pyrB – Aspartate carbamoyltransferase catalytic subunit, Flavobacterium johnsoniae [A5FB79]

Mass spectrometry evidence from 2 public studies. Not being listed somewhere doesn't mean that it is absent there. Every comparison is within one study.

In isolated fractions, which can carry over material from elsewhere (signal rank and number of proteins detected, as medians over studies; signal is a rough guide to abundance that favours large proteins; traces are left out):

cultured cells, soluble fraction — #400 of 2400 (1 study)
cultured cells, culture medium — #350 of 1200 (1 study)
cultured cells, outer membrane — #460 of 1800 (1 study)